Title: Protein content of normal human placenta collected at autopsy (1 to 315 of 2526)

Histologically normal placental tissue obtained at autopsy was pulverized and extracted, and tissue from several donors was pooled before label-free LC-MS/MS. The placenta is a fetal organ perfused by both maternal and fetal blood. It also secretes large amounts of peptide hormones into the maternal circulation.

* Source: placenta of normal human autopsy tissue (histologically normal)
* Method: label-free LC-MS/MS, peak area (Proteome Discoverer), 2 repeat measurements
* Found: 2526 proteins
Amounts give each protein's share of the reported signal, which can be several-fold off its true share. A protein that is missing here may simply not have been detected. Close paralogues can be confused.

Rank,Gene,Protein name,Abundance (%),Seen in
1,HBB,Hemoglobin subunit beta,6.6,2/2
2,ALB,Albumin,6.4,2/2
3,HBG1,Hemoglobin subunit gamma-1,6,2/2
4,HBG2,Hemoglobin subunit gamma-2,6,2/2
5,HBD,Hemoglobin subunit delta,4.8,2/2
6,ACTB,"Actin, cytoplasmic 1",4,2/2
7,HBA1,Hemoglobin subunit alpha,3.7,2/2
8,ACTA2,"Actin, aortic smooth muscle",1.8,2/2
9,H2AC20,Histone H2A type 2-C,1.5,2/2
10,H2AC6,Histone H2A type 1-C,1.5,2/2
11,ACTBL2,Beta-actin-like protein 2,1.3,2/2
12,H4C1,Histone H4,1.3,2/2
13,H2AX,Histone H2AX,1.1,2/2
14,H2AZ1,Histone H2A.Z,1.1,2/2
15,CSH1,Chorionic somatomammotropin hormone 1,0.97,2/2
16,IGHG1,Immunoglobulin heavy constant gamma 1,0.89,2/2
17,HSPA5,Endoplasmic reticulum chaperone BiP,0.47,2/2
18,A2M,Alpha-2-macroglobulin,0.45,2/2
19,H2AC21,Histone H2A type 2-B,0.43,2/2
20,TF,Serotransferrin,0.43,2/2
21,GH2,Growth hormone variant,0.41,2/2
22,HSP90B1,Endoplasmin,0.38,2/2
23,TPM3,Tropomyosin alpha-3 chain,0.37,2/2
24,TPM4,Tropomyosin alpha-4 chain,0.37,2/2
25,H1-4,Histone H1.4,0.36,2/2
26,H1-3,Histone H1.3,0.36,2/2
27,PDIA3,Protein disulfide-isomerase A3,0.36,2/2
28,IGHG3,Immunoglobulin heavy constant gamma 3,0.35,2/2
29,TPM1,Tropomyosin alpha-1 chain,0.35,2/2
30,TPM2,Tropomyosin beta chain,0.35,2/2
31,TUBA1C,Tubulin alpha-1C chain,0.34,2/2
32,PRDX2,Peroxiredoxin-2,0.34,2/2
33,TUBA4A,Tubulin alpha-4A chain,0.31,2/2
34,IGKC,Immunoglobulin kappa constant,0.31,2/2
35,VIM,Vimentin,0.31,2/2
36,MDH2,"Malate dehydrogenase, mitochondrial",0.3,2/2
37,CALM2,Calmodulin-2,0.3,2/2
38,TUBA8,Tubulin alpha-8 chain,0.29,2/2
39,CALR,Calreticulin,0.28,2/2
40,APOA1,Apolipoprotein A-I,0.27,2/2
41,PFN1,Profilin-1,0.26,2/2
42,GNA12,Guanine nucleotide-binding protein subunit alpha-12,0.26,2/2
43,SERPINA1,Alpha-1-antitrypsin,0.25,2/2
44,HSPA2,Heat shock-related 70 kDa protein 2,0.25,2/2
45,HSPA8,Heat shock cognate 71 kDa protein,0.25,2/2
46,HSP90AB1,Heat shock protein HSP 90-beta,0.23,2/2
47,P4HB,Protein disulfide-isomerase,0.23,2/2
48,GAPDH,Glyceraldehyde-3-phosphate dehydrogenase,0.23,2/2
49,YWHAZ,14-3-3 protein zeta/delta,0.22,2/2
50,PPIA,Peptidyl-prolyl cis-trans isomerase A,0.22,2/2
51,HSPA1B,Heat shock 70 kDa protein 1B,0.22,2/2
52,HSPA1L,Heat shock 70 kDa protein 1-like,0.21,2/2
53,HSPA6,Heat shock 70 kDa protein 6,0.21,2/2
54,ACTN4,Alpha-actinin-4,0.21,2/2
55,GNAO1,Guanine nucleotide-binding protein G(o) subunit alpha,0.21,2/2
56,PRDX1,Peroxiredoxin-1,0.2,2/2
57,HSP90AA1,Heat shock protein HSP 90-alpha,0.2,2/2
58,H2BC12,Histone H2B type 1-K,0.18,2/2
59,SOD1,Superoxide dismutase [Cu-Zn],0.17,2/2
60,HPX,Hemopexin,0.17,2/2
61,ACTN1,Alpha-actinin-1,0.17,2/2
62,ENO1,Alpha-enolase,0.17,2/2
63,ATP5F1B,"ATP synthase F(1) complex subunit beta, mitochondrial",0.17,2/2
64,EEF1A1,Elongation factor 1-alpha 1,0.16,2/2
65,GSTP1,Glutathione S-transferase P,0.16,2/2
66,EEF1A2,Elongation factor 1-alpha 2,0.15,2/2
67,IGHG2,Immunoglobulin heavy constant gamma 2,0.15,2/2
68,ATP5F1A,"ATP synthase F(1) complex subunit alpha, mitochondrial",0.15,2/2
69,PGK1,Phosphoglycerate kinase 1,0.15,2/2
70,HSPB1,Heat shock protein beta-1,0.14,2/2
71,IGHG4,Immunoglobulin heavy constant gamma 4,0.14,2/2
72,ANXA5,Annexin A5,0.14,2/2
73,S100P,Protein S100-P,0.14,2/2
74,EZR,Ezrin,0.13,2/2
75,PDIA6,Protein disulfide-isomerase A6,0.13,2/2
76,F13A1,Coagulation factor XIII A chain,0.12,2/2
77,H1-5,Histone H1.5,0.12,2/2
78,ANXA2,Annexin A2,0.12,2/2
79,ENDOU,Uridylate-specific endoribonuclease,0.12,2/2
80,TUBB,Tubulin beta chain,0.12,2/2
81,MSN,Moesin,0.12,2/2
82,YWHAE,14-3-3 protein epsilon,0.12,2/2
83,RAB13,Ras-related protein Rab-13,0.12,2/2
84,GNAI1,Guanine nucleotide-binding protein G(i) subunit alpha-1,0.11,2/2
85,TUBB2A,Tubulin beta-2A chain,0.11,2/2
86,TUBB2B,Tubulin beta-2B chain,0.11,2/2
87,TUBB4B,Tubulin beta-4B chain,0.11,2/2
88,HSD3B1,3 beta-hydroxysteroid dehydrogenase/Delta 5-->4-isomerase type 1,0.11,2/2
89,ANXA1,Annexin A1,0.11,2/2
90,MYL6B,Myosin light chain 6B,0.11,2/2
91,GNA13,Guanine nucleotide-binding protein subunit alpha-13,0.11,2/2
92,TUBB3,Tubulin beta-3 chain,0.11,2/2
93,RDX,Radixin,0.11,2/2
94,HNRNPA2B1,Heterogeneous nuclear ribonucleoproteins A2/B1,0.11,2/2
95,RPLP2,Large ribosomal subunit protein P2,0.11,2/2
96,H2BC1,Histone H2B type 1-A,0.11,2/2
97,PPIB,Peptidyl-prolyl cis-trans isomerase B,0.1,2/2
98,HNRNPK,Heterogeneous nuclear ribonucleoprotein K,0.1,2/2
99,MIF,Macrophage migration inhibitory factor,0.1,1/2
100,H1-6,Histone H1t,0.1,2/2
101,H1-1,Histone H1.1,0.1,2/2
102,YWHAB,14-3-3 protein beta/alpha,0.1,2/2
103,CTSD,Cathepsin D,0.1,2/2
104,PSAP,Prosaposin,0.1,2/2
105,YWHAH,14-3-3 protein eta,0.1,2/2
106,KRT8,"Keratin, type II cytoskeletal 8",0.097,2/2
107,GNAI2,Guanine nucleotide-binding protein G(i) subunit alpha-2,0.096,2/2
108,TPI1,Triosephosphate isomerase,0.096,2/2
109,HSP90AB4P,Putative heat shock protein HSP 90-beta 4,0.094,2/2
110,RAB1A,Ras-related protein Rab-1A,0.094,2/2
111,RAB1B,Ras-related protein Rab-1B,0.094,2/2
112,ACADVL,"Very long-chain specific acyl-CoA dehydrogenase, mitochondrial",0.094,2/2
113,DES,Desmin,0.094,2/2
114,YWHAQ,14-3-3 protein theta,0.093,2/2
115,GNAI3,Guanine nucleotide-binding protein G(i) subunit alpha-3,0.093,2/2
116,GC,Vitamin D-binding protein,0.093,2/2
117,YWHAG,14-3-3 protein gamma,0.092,2/2
118,MDH1,"Malate dehydrogenase, cytoplasmic",0.092,2/2
119,SFN,14-3-3 protein sigma,0.091,2/2
120,MYL6,Myosin light polypeptide 6,0.091,2/2
121,ENO3,Beta-enolase,0.091,2/2
122,TRAP1,"Heat shock protein 75 kDa, mitochondrial",0.089,2/2
123,GNAS,Guanine nucleotide-binding protein G(s) subunit alpha isoforms XLas,0.089,2/2
124,PRDX3,"Thioredoxin-dependent peroxide reductase, mitochondrial",0.087,2/2
125,KRT85,"Keratin, type II cuticular Hb5",0.087,2/2
126,HNRNPD,Heterogeneous nuclear ribonucleoprotein D0,0.087,2/2
127,RAB35,Ras-related protein Rab-35,0.084,2/2
128,RAB15,Ras-related protein Rab-15,0.084,2/2
129,CAT,Catalase,0.084,2/2
130,HSD3B2,3 beta-hydroxysteroid dehydrogenase/Delta 5-->4-isomerase type 2,0.084,2/2
131,NEFM,Neurofilament medium polypeptide,0.083,1/2
132,NEFH,Neurofilament heavy polypeptide,0.083,1/2
133,NEFL,Neurofilament light polypeptide,0.083,1/2
134,INA,Alpha-internexin,0.083,1/2
135,PKM,Pyruvate kinase PKM,0.081,2/2
136,PGAM1,Phosphoglycerate mutase 1,0.081,2/2
137,TPP1,Tripeptidyl-peptidase 1,0.078,2/2
138,C3,Complement C3,0.078,2/2
139,LDHB,L-lactate dehydrogenase B chain,0.078,2/2
140,TUBB4A,Tubulin beta-4A chain,0.077,2/2
141,PRPH,Peripherin,0.077,2/2
142,PZP,Pregnancy zone protein,0.076,2/2
143,CYP19A1,Aromatase,0.075,2/2
144,TKT,Transketolase,0.074,2/2
145,SERPINH1,Serpin H1,0.074,2/2
146,PRDX5,"Peroxiredoxin-5, mitochondrial",0.072,2/2
147,HSP90AB3P,Putative heat shock protein HSP 90-beta-3,0.071,2/2
148,KRT7,"Keratin, type II cytoskeletal 7",0.07,2/2
149,TFRC,Transferrin receptor protein 1,0.07,2/2
150,CYP11A1,"Cholesterol side-chain cleavage enzyme, mitochondrial",0.069,2/2
151,HSPD1,"60 kDa heat shock protein, mitochondrial",0.069,2/2
152,TAGLN2,Transgelin-2,0.068,2/2
153,H2BC26,Histone H2B type 3-B,0.068,2/2
154,DPYSL2,Dihydropyrimidinase-related protein 2,0.068,2/2
155,HMGB1,High mobility group protein B1,0.067,2/2
156,IGLC2,Immunoglobulin lambda constant 2,0.066,2/2
157,FH,"Fumarate hydratase, mitochondrial",0.066,2/2
158,ALDOA,Fructose-bisphosphate aldolase A,0.065,2/2
159,VCP,Transitional endoplasmic reticulum ATPase,0.065,2/2
160,AKR1B1,Aldo-keto reductase family 1 member B1,0.064,2/2
161,CLTC,Clathrin heavy chain 1,0.064,2/2
162,GANAB,Neutral alpha-glucosidase AB,0.064,2/2
163,SLC25A31,ADP/ATP translocase 4,0.063,2/2
164,RPSA,Small ribosomal subunit protein uS2,0.061,2/2
165,CANX,Calnexin,0.061,2/2
166,NCL,Nucleolin,0.061,2/2
167,RAB10,Ras-related protein Rab-10,0.061,2/2
168,HMGB3,High mobility group protein B3,0.061,2/2
169,SPTBN4,"Spectrin beta chain, non-erythrocytic 4",0.06,2/2
170,AKR1B15,Aldo-keto reductase family 1 member B15,0.06,2/2
171,XRCC6,X-ray repair cross-complementing protein 6,0.059,2/2
172,AHNAK,Neuroblast differentiation-associated protein AHNAK,0.059,2/2
173,RAB8A,Ras-related protein Rab-8A,0.059,2/2
174,PRDX6,Peroxiredoxin-6,0.059,2/2
175,HSPA9,"Stress-70 protein, mitochondrial",0.059,2/2
176,APMAP,Adipocyte plasma membrane-associated protein,0.058,2/2
177,MYDGF,Myeloid-derived growth factor,0.058,2/2
178,CA1,Carbonic anhydrase 1,0.058,2/2
179,SET,Protein SET,0.057,2/2
180,RAB8B,Ras-related protein Rab-8B,0.057,2/2
181,ARHGDIA,Rho GDP-dissociation inhibitor 1,0.057,2/2
182,PARK7,Parkinson disease protein 7,0.057,2/2
183,TUBB6,Tubulin beta-6 chain,0.056,2/2
184,PSG1,Pregnancy-specific beta-1-glycoprotein 1,0.056,2/2
185,CP,Ceruloplasmin,0.055,2/2
186,FSCN1,Fascin,0.055,2/2
187,HSPE1,"10 kDa heat shock protein, mitochondrial",0.055,2/2
188,IQGAP1,Ras GTPase-activating-like protein IQGAP1,0.054,2/2
189,ACTN3,Alpha-actinin-3,0.054,2/2
190,HADHA,"Trifunctional enzyme subunit alpha, mitochondrial",0.054,2/2
191,HNRNPA1,Heterogeneous nuclear ribonucleoprotein A1,0.054,2/2
192,XPNPEP3,Xaa-Pro aminopeptidase 3,0.054,2/2
193,RAB30,Ras-related protein Rab-30,0.053,2/2
194,RAB12,Ras-related protein Rab-12,0.053,2/2
195,RAB37,Ras-related protein Rab-37,0.053,2/2
196,RAB33B,Ras-related protein Rab-33B,0.053,2/2
197,RAB39B,Ras-related protein Rab-39B,0.053,2/2
198,RAB43,Ras-related protein Rab-43,0.053,2/2
199,GLUD1,"Glutamate dehydrogenase 1, mitochondrial",0.053,2/2
200,FLNA,Filamin-A,0.052,2/2
201,HNRNPAB,Heterogeneous nuclear ribonucleoprotein A/B,0.052,2/2
202,ERP44,Endoplasmic reticulum resident protein 44,0.052,2/2
203,MAOA,Amine oxidase [flavin-containing] A,0.052,2/2
204,AHSG,Alpha-2-HS-glycoprotein,0.052,2/2
205,PGK2,Phosphoglycerate kinase 2,0.051,2/2
206,GLUD2,"Glutamate dehydrogenase 2, mitochondrial",0.051,2/2
207,EIF4A2,Eukaryotic initiation factor 4A-II,0.05,2/2
208,EIF4A1,Eukaryotic initiation factor 4A-I,0.05,2/2
209,GSN,Gelsolin,0.05,2/2
210,ST13,Hsc70-interacting protein,0.05,2/2
211,BPGM,Bisphosphoglycerate mutase,0.05,2/2
212,CAP1,Adenylyl cyclase-associated protein 1,0.049,2/2
213,SLC2A1,"Solute carrier family 2, facilitated glucose transporter member 1",0.049,2/2
214,ACTN2,Alpha-actinin-2,0.049,2/2
215,TAGLN,Transgelin,0.048,2/2
216,LDHA,L-lactate dehydrogenase A chain,0.048,2/2
217,ENO2,Gamma-enolase,0.048,2/2
218,SLC25A5,ADP/ATP translocase 2,0.048,2/2
219,PDIA4,Protein disulfide-isomerase A4,0.048,2/2
220,VCL,Vinculin,0.047,2/2
221,LMNA,Prelamin-A/C,0.047,2/2
222,CFL1,Cofilin-1,0.047,2/2
223,SLC25A4,ADP/ATP translocase 1,0.047,2/2
224,SLC25A6,ADP/ATP translocase 3,0.047,2/2
225,ERP29,Endoplasmic reticulum resident protein 29,0.047,2/2
226,ANXA6,Annexin A6,0.047,2/2
227,EEF2,Elongation factor 2,0.046,2/2
228,HNRNPH1,Heterogeneous nuclear ribonucleoprotein H,0.046,2/2
229,UBA1,Ubiquitin-like modifier-activating enzyme 1,0.046,2/2
230,EEF1B2,Elongation factor 1-beta,0.045,2/2
231,CS,"Citrate synthase, mitochondrial",0.045,2/2
232,WARS1,"Tryptophan--tRNA ligase, cytoplasmic",0.045,2/2
233,CAVIN1,Caveolae-associated protein 1,0.045,2/2
234,KRT6A,"Keratin, type II cytoskeletal 6A",0.045,2/2
235,KRT5,"Keratin, type II cytoskeletal 5",0.045,2/2
236,KRT6B,"Keratin, type II cytoskeletal 6B",0.045,2/2
237,KRT79,"Keratin, type II cytoskeletal 79",0.044,2/2
238,LRRC59,Leucine-rich repeat-containing protein 59,0.044,2/2
239,CDH5,Cadherin-5,0.044,2/2
240,HNRNPC,Heterogeneous nuclear ribonucleoproteins C1/C2,0.044,2/2
241,ANP32A,Acidic leucine-rich nuclear phosphoprotein 32 family member A,0.043,2/2
242,APOA2,Apolipoprotein A-II,0.043,2/2
243,H3-3A,Histone H3.3,0.042,2/2
244,H3C15,Histone H3.2,0.042,2/2
245,GPNMB,Transmembrane glycoprotein NMB,0.042,1/2
246,CLIC1,Chloride intracellular channel protein 1,0.042,2/2
247,TALDO1,Transaldolase,0.041,2/2
248,IGLC7,Immunoglobulin lambda constant 7,0.041,2/2
249,RAB4A,Ras-related protein Rab-4A,0.041,2/2
250,RPLP0,Large ribosomal subunit protein uL10,0.041,2/2
251,RAB3B,Ras-related protein Rab-3B,0.041,2/2
252,RAB3A,Ras-related protein Rab-3A,0.041,2/2
253,RAB3C,Ras-related protein Rab-3C,0.041,2/2
254,HSP90AA5P,Putative heat shock protein HSP 90-alpha A5,0.04,2/2
255,EEF1D,Elongation factor 1-delta,0.04,2/2
256,ACO2,"Aconitate hydratase, mitochondrial",0.04,2/2
257,HNRNPDL,Heterogeneous nuclear ribonucleoprotein D-like,0.04,2/2
258,RAB6B,Ras-related protein Rab-6B,0.039,2/2
259,KRT19,"Keratin, type I cytoskeletal 19",0.039,2/2
260,PSG9,Pregnancy-specific beta-1-glycoprotein 9,0.039,2/2
261,GAA,Lysosomal alpha-glucosidase,0.039,2/2
262,XRCC5,X-ray repair cross-complementing protein 5,0.039,2/2
263,SRSF3,Serine/arginine-rich splicing factor 3,0.039,2/2
264,HNRNPH2,Heterogeneous nuclear ribonucleoprotein H2,0.039,2/2
265,IDH2,"Isocitrate dehydrogenase [NADP], mitochondrial",0.038,2/2
266,PNP,Purine nucleoside phosphorylase,0.038,2/2
267,EHD2,EH domain-containing protein 2,0.038,2/2
268,FABP5,Fatty acid-binding protein 5,0.038,2/2
269,PRKCSH,Glucosidase 2 subunit beta,0.037,2/2
270,IGLL5,Immunoglobulin lambda-like polypeptide 5,0.037,2/2
271,ORM1,Alpha-1-acid glycoprotein 1,0.037,2/2
272,MACROH2A1,Core histone macro-H2A.1,0.037,2/2
273,S100A6,Protein S100-A6,0.037,1/2
274,NME1,Nucleoside diphosphate kinase A,0.037,2/2
275,CNDP2,Cytosolic non-specific dipeptidase,0.037,2/2
276,CSRP1,Cysteine and glycine-rich protein 1,0.037,2/2
277,TGM2,Protein-glutamine gamma-glutamyltransferase 2,0.037,2/2
278,RAB7A,Ras-related protein Rab-7a,0.037,2/2
279,RAB3D,Ras-related protein Rab-3D,0.036,2/2
280,RAN,GTP-binding nuclear protein Ran,0.036,2/2
281,CALD1,Caldesmon,0.036,2/2
282,RPLP1,Large ribosomal subunit protein P1,0.036,2/2
283,ETFA,"Electron transfer flavoprotein subunit alpha, mitochondrial",0.036,2/2
284,DYNLL1,"Dynein light chain 1, cytoplasmic",0.036,2/2
285,GPI,Glucose-6-phosphate isomerase,0.036,2/2
286,CKMT2,"Creatine kinase S-type, mitochondrial",0.036,2/2
287,SERPINB9,Serpin B9,0.035,2/2
288,IGKV3-20,Immunoglobulin kappa variable 3-20,0.035,2/2
289,PSG6,Pregnancy-specific beta-1-glycoprotein 6,0.035,2/2
290,ARPC4,Actin-related protein 2/3 complex subunit 4,0.035,2/2
291,ILF2,Interleukin enhancer-binding factor 2,0.035,2/2
292,RAB14,Ras-related protein Rab-14,0.034,2/2
293,PSG3,Pregnancy-specific beta-1-glycoprotein 3,0.034,2/2
294,RNH1,Ribonuclease inhibitor,0.034,2/2
295,TLN1,Talin-1,0.034,2/2
296,CBR1,Carbonyl reductase [NADPH] 1,0.034,2/2
297,RAB11B,Ras-related protein Rab-11B,0.033,2/2
298,ECH1,"Delta(3,5)-Delta(2,4)-dienoyl-CoA isomerase, mitochondrial",0.033,2/2
299,CBR3,Carbonyl reductase [NADPH] 3,0.032,2/2
300,UGGT1,UDP-glucose:glycoprotein glucosyltransferase 1,0.032,2/2
301,RBMXL1,"RNA binding motif protein, X-linked-like-1",0.032,2/2
302,HNRNPA3,Heterogeneous nuclear ribonucleoprotein A3,0.032,2/2
303,HNRNPF,Heterogeneous nuclear ribonucleoprotein F,0.032,2/2
304,UFM1,Ubiquitin-fold modifier 1,0.032,2/2
305,RACK1,Small ribosomal subunit protein RACK1,0.032,2/2
306,APOC3,Apolipoprotein C-III,0.031,2/2
307,LAP3,Cytosol aminopeptidase,0.031,2/2
308,HSD17B1,17-beta-hydroxysteroid dehydrogenase type 1,0.031,2/2
309,CLU,Clusterin,0.031,2/2
310,VTN,Vitronectin,0.031,2/2
311,IGKV3D-20,Immunoglobulin kappa variable 3D-20,0.031,2/2
312,PEBP1,Phosphatidylethanolamine-binding protein 1,0.031,2/2
313,RPL7A,Large ribosomal subunit protein eL8,0.031,2/2
314,FTL,Ferritin light chain,0.031,2/2
315,AK2,"Adenylate kinase 2, mitochondrial",0.031,2/2

Blood proteins dominate the top of the list, including fetal gamma-globins (HBG1, HBG2) alongside adult beta-globin and serum albumin, which reflects the fetal circulation within villous tissue. The trophoblast hormones chorionic somatomammotropin (CSH1) and placental growth hormone variant (GH2) are among the most abundant tissue-specific proteins. Many ER chaperones (HSPA5, HSP90B1, PDIA3, CALR) also rank highly, consistent with a heavily secretory tissue.